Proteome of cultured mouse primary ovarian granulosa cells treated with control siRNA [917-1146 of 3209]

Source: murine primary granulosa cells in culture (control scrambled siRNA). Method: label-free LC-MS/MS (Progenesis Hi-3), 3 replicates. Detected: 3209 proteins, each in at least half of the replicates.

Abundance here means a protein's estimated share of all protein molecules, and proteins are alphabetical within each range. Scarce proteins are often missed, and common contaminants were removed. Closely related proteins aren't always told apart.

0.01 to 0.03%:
* Acaa1a (3-ketoacyl-CoA thiolase A, peroxisomal)
* Acaa1b (3-ketoacyl-CoA thiolase B, peroxisomal)
* Acp1 (Low molecular weight phosphotyrosine protein phosphatase)
* Actl6a (Actin-like protein 6A)
* Adh7 (All-trans-retinol dehydrogenase [NAD(+)] ADH7)
* Adss2 (Adenylosuccinate synthetase isozyme 2)
* Aldh9a1 (4-trimethylaminobutyraldehyde dehydrogenase)
* Anp32e (Acidic leucine-rich nuclear phosphoprotein 32 family member E)
* Ap1m1 (AP-1 complex subunit mu-1)
* Ap2a1 (AP-2 complex subunit alpha-1)
* Ap2a2 (AP-2 complex subunit alpha-2)
* Apeh (Acylamino-acid-releasing enzyme)
* Apex1 (DNA repair nuclease/redox regulator APEX1)
* Arf5 (ADP-ribosylation factor 5)
* Arhgap18 (Rho GTPase-activating protein 18)
* Arl6ip5 (PRA1 family protein 3)
* Arpc1b (Actin-related protein 2/3 complex subunit 1B)
* Arpc5 (Actin-related protein 2/3 complex subunit 5)
* Arpp19 (cAMP-regulated phosphoprotein 19)
* Ass1 (Argininosuccinate synthase)
* Atl3 (Atlastin-3)
* Atp1b3 (Sodium/potassium-transporting ATPase subunit beta-3)
* Atp6v0d1 (V-type proton ATPase subunit d 1)
* Atp6v1f (V-type proton ATPase subunit F)
* Bax (Apoptosis regulator BAX)
* Bcap31 (B-cell receptor-associated protein 31)
* Bcas2 (Pre-mRNA-splicing factor SPF27)
* Bcat1 (Branched-chain-amino-acid aminotransferase, cytosolic)
* Bin1 (Myc box-dependent-interacting protein 1)
* Blmh (Bleomycin hydrolase)
* Bpnt1 (3'(2'),5'-bisphosphate nucleotidase 1)
* Bpnt2 (Golgi-resident adenosine 3',5'-bisphosphate 3'-phosphatase)
* Brox (BRO1 domain-containing protein BROX)
* Cacybp (Calcyclin-binding protein)
* Cars1 (Cysteine--tRNA ligase, cytoplasmic)
* Casp6 (Caspase-6)
* Cbr1 (Carbonyl reductase [NADPH] 1)
* Cbx3 (Chromobox protein homolog 3)
* Ccnh (Cyclin-H)
* Cdh2 (Cadherin-2)
* Chd4 (Chromodomain-helicase-DNA-binding protein 4)
* Col1a2 (Collagen alpha-2(I) chain)
* Col5a1 (Collagen alpha-1(V) chain)
* Copg2 (Coatomer subunit gamma-2)
* Cops2 (COP9 signalosome complex subunit 2)
* Cops8 (COP9 signalosome complex subunit 8)
* Csde1 (Cold shock domain-containing protein E1)
* Cstf2 (Cleavage stimulation factor subunit 2)
* Cyp1b1 (Cytochrome P450 1B1)
* Cyp51a1 (Lanosterol 14-alpha demethylase)
* Ddb1 (DNA damage-binding protein 1)
* Ddx6 (Probable ATP-dependent RNA helicase DDX6)
* Dnaja2 (DnaJ homolog subfamily A member 2)
* Dock7 (Dedicator of cytokinesis protein 7)
* Dync1li1 (Cytoplasmic dynein 1 light intermediate chain 1)
* Dynll2 (Dynein light chain 2, cytoplasmic)
* Eftud2 (116 kDa U5 small nuclear ribonucleoprotein component)
* Ehd2 (EH domain-containing protein 2)
* Ehd3 (EH domain-containing protein 3)
* Eif2a (Eukaryotic translation initiation factor 2A)
* Eif3c (Eukaryotic translation initiation factor 3 subunit C)
* Eif3g (Eukaryotic translation initiation factor 3 subunit G)
* Eif3j2 (Eukaryotic translation initiation factor 3 subunit J-B)
* Eif3k (Eukaryotic translation initiation factor 3 subunit K)
* Eif4b (Eukaryotic translation initiation factor 4B)
* Eif4g1 (Eukaryotic translation initiation factor 4 gamma 1)
* Elob (Elongin-B)
* Emd (Emerin)
* Epb41l2 (Band 4.1-like protein 2)
* Eppk1 (Epiplakin)
* Erp44 (Endoplasmic reticulum resident protein 44)
* Esyt2 (Extended synaptotagmin-2)
* Fah (Fumarylacetoacetase)
* Fdft1 (Squalene synthase)
* Fhl1 (Four and a half LIM domains protein 1)
* Fkbp8 (Peptidyl-prolyl cis-trans isomerase FKBP8)
* Flii (Protein flightless-1 homolog)
* Fnta (Protein farnesyltransferase/geranylgeranyltransferase type-1 subunit alpha)
* Fubp1 (Far upstream element-binding protein 1)
* Fuca1 (Tissue alpha-L-fucosidase)
* G3bp2 (Ras GTPase-activating protein-binding protein 2)
* G6pd2 (Glucose-6-phosphate 1-dehydrogenase 2)
* Galc (Galactocerebrosidase)
* Gja1 (Gap junction alpha-1 protein)
* Gm2a (Ganglioside GM2 activator)
* Gnai2 (Guanine nucleotide-binding protein G(i) subunit alpha-2)
* Gnpda1 (Glucosamine-6-phosphate deaminase 1)
* Gpd1l (Glycerol-3-phosphate dehydrogenase 1-like protein)
* Gpx7 (Glutathione peroxidase 7)
* Grb2 (Growth factor receptor-bound protein 2)
* Grhpr (Glyoxylate reductase/hydroxypyruvate reductase)
* Gsr (Glutathione reductase, mitochondrial)
* Gsta4 (Glutathione S-transferase A4)
* Gsto1 (Glutathione S-transferase omega-1)
* Hacd3 (Very-long-chain (3R)-3-hydroxyacyl-CoA dehydratase 3)
* Hars2 (Histidine--tRNA ligase, mitochondrial)
* Hdgf (Hepatoma-derived growth factor)
* Hk1 (Hexokinase-1)
* Hmbs (Porphobilinogen deaminase)
* Hnrnpul2 (Heterogeneous nuclear ribonucleoprotein U-like protein 2)
* Hp1bp3 (Heterochromatin protein 1-binding protein 3)
* Hsd17b1 (17-beta-hydroxysteroid dehydrogenase type 1)
* Hspb8 (Heat shock protein beta-8)
* Idh2/Sec31b (Isocitrate dehydrogenase [NADP], mitochondrial)
* Igbp1 (Immunoglobulin-binding protein 1)
* Ilf3 (Interleukin enhancer-binding factor 3)
* Ipo11 (Importin-11)
* Jpt1 (Jupiter microtubule associated homolog 1)
* Kctd5 (BTB/POZ domain-containing protein KCTD5)
* Kpna2 (Importin subunit alpha-1)
* Lamp2 (Lysosome-associated membrane glycoprotein 2)
* Lcp1 (Plastin-2)
* Lrpprc (Leucine-rich PPR motif-containing protein, mitochondrial)
* Lsm7 (U6 snRNA-associated Sm-like protein LSm7)
* Lzic (Protein LZIC)
* Macroh2a1 (Core histone macro-H2A.1)
* Man2a1 (Alpha-mannosidase 2)
* Map2k1 (Dual specificity mitogen-activated protein kinase kinase 1)
* Mapk3/Map3k3 (Mitogen-activated protein kinase 3)
* Mcm6 (DNA replication licensing factor MCM6)
* Mob1b (MOB kinase activator 1B)
* Mpc1 (Mitochondrial pyruvate carrier 1)
* Mtch2 (Mitochondrial carrier homolog 2)
* Mtx2 (Metaxin-2)
* Myo7a (Unconventional myosin-VIIa)
* Myof (Myoferlin)
* Ncam1 (Neural cell adhesion molecule 1)
* Ndufa9 (NADH dehydrogenase [ubiquinone] 1 alpha subcomplex subunit 9, mitochondrial)
* Nedd8 (Ubiquitin-like protein NEDD8)
* Npepps (Puromycin-sensitive aminopeptidase)
* Nsdhl (Sterol-4-alpha-carboxylate 3-dehydrogenase, decarboxylating)
* Nsf (Vesicle-fusing ATPase)
* Nsfl1c (NSFL1 cofactor p47)
* Nutf2 (Nuclear transport factor 2)
* Ogfod1 (Prolyl 3-hydroxylase OGFOD1)
* Ola1 (Obg-like ATPase 1)
* Ostf1 (Osteoclast-stimulating factor 1)
* Otub1 (Ubiquitin thioesterase OTUB1)
* P3h1 (Prolyl 3-hydroxylase 1)
* P4ha2 (Prolyl 4-hydroxylase subunit alpha-2)
* Pabpn1 (Polyadenylate-binding protein 2)
* Pacsin2 (Protein kinase C and casein kinase substrate in neurons protein 2)
* Pafah1b1 (Platelet-activating factor acetylhydrolase IB subunit beta)
* Pafah1b3 (Platelet-activating factor acetylhydrolase IB subunit alpha1)
* Pck2 (Phosphoenolpyruvate carboxykinase [GTP], mitochondrial)
* Pdcd5 (Programmed cell death protein 5)
* Pdlim7 (PDZ and LIM domain protein 7)
* Pef1 (Peflin)
* Pfdn2 (Prefoldin subunit 2)
* Pfdn5 (Prefoldin subunit 5)
* Pin1 (Peptidyl-prolyl cis-trans isomerase NIMA-interacting 1)
* Plp2 (Proteolipid protein 2)
* Ppp1cb (Serine/threonine-protein phosphatase PP1-beta catalytic subunit)
* Ppt1 (Palmitoyl-protein thioesterase 1)
* Prdx4 (Peroxiredoxin-4)
* Prdx5 (Peroxiredoxin-5, mitochondrial)
* Prkaca (cAMP-dependent protein kinase catalytic subunit alpha)
* Prmt5 (Protein arginine N-methyltransferase 5)
* Prmt8 (Protein arginine N-methyltransferase 8)
* Prps2 (Ribose-phosphate pyrophosphokinase 2)
* Prpsap1 (Phosphoribosyl pyrophosphate synthase-associated protein 1)
* Psat1 (Phosphoserine aminotransferase)
* Psmd4 (26S proteasome non-ATPase regulatory subunit 4)
* Psmd8 (26S proteasome non-ATPase regulatory subunit 8)
* Ptrh2 (Peptidyl-tRNA hydrolase 2, mitochondrial)
* Rab6b (Ras-related protein Rab-6B)
* Rac1 (Ras-related C3 botulinum toxin substrate 1)
* Ralb (Ras-related protein Ral-B)
* Rangap1 (Ran GTPase-activating protein 1)
* Rbbp4 (Histone-binding protein RBBP4)
* Rbmx (RNA-binding motif protein, X chromosome)
* Rexo2 (Oligoribonuclease, mitochondrial)
* Rpl10l (Large ribosomal subunit protein uL16-like)
* Rpl22l1 (Ribosomal protein eL22-like 1)
* Rps27 (Small ribosomal subunit protein eS27)
* Rragc (Ras-related GTP-binding protein C)
* Rrm1 (Ribonucleoside-diphosphate reductase large subunit)
* Rrp12 (RRP12-like protein)
* RTRAF (RNA transcription, translation and transport factor protein)
* Ruvbl1 (RuvB-like 1)
* Rwdd1 (RWD domain-containing protein 1)
* S100a13 (Protein S100-A13)
* Samm50 (Sorting and assembly machinery component 50 homolog)
* Sap18 (Histone deacetylase complex subunit SAP18)
* Sar1b (Small COPII coat GTPase SAR1B)
* Scarb1 (Scavenger receptor class B member 1)
* Scarb2 (Lysosome membrane protein 2)
* Sccpdh (Saccharopine dehydrogenase-like oxidoreductase)
* Sec11a (Signal peptidase complex catalytic subunit SEC11A)
* Sf3b6 (Splicing factor 3B subunit 6)
* Sfrp4 (Secreted frizzled-related sequence protein 4)
* Sfxn1 (Sideroflexin-1)
* Skic8 (Superkiller complex protein 8)
* Slc12a7 (Solute carrier family 12 member 7)
* Slc27a3 (Long-chain fatty acid transport protein 3)
* Smc4 (Structural maintenance of chromosomes protein 4)
* Snrpa1 (U2 small nuclear ribonucleoprotein A')
* Snx3 (Sorting nexin-3)
* Ssr3 (Translocon-associated protein subunit gamma)
* Stx7 (Syntaxin-7)
* Suclg1 (Succinate--CoA ligase [ADP/GDP-forming] subunit alpha, mitochondrial)
* Synpo (Synaptopodin)
* Tbcd (Tubulin-specific chaperone D)
* Tes (Testin)
* Tmem245 (Transmembrane protein 245)
* Tmpo (Lamina-associated polypeptide 2, isoforms beta/delta/epsilon/gamma)
* Tnpo2 (Transportin-2)
* Tomm6 (Mitochondrial import receptor subunit TOM6 homolog)
* Tpd52 (Tumor protein D52)
* Tpp1 (Tripeptidyl-peptidase 1)
* Tra2a (Transformer-2 protein homolog alpha)
* Tra2b (Transformer-2 protein homolog beta)
* Trap1 (Heat shock protein 75 kDa, mitochondrial)
* Tspo (Translocator protein)
* Twf1 (Twinfilin-1)
* Uba2 (SUMO-activating enzyme subunit 2)
* Ubap2 (Ubiquitin-associated protein 2)
* Ube2i (SUMO-conjugating enzyme UBC9)
* Ube2m (NEDD8-conjugating enzyme Ubc12)
* Ubqln2 (Ubiquilin-2)
* Ubqln4 (Ubiquilin-4)
* Ubr4 (E3 ubiquitin-protein ligase UBR4)
* Uchl4 (Ubiquitin carboxyl-terminal hydrolase isozyme L4)
* Ugdh (UDP-glucose 6-dehydrogenase)
* Vbp1 (Prefoldin subunit 3)
* Wars1 (Tryptophan--tRNA ligase, cytoplasmic)
* Xpnpep1 (Xaa-Pro aminopeptidase 1)
* Yars1 (Tyrosine--tRNA ligase, cytoplasmic)
* Ykt6 (Synaptobrevin homolog YKT6)
* Zmpste24 (CAAX prenyl protease 1 homolog)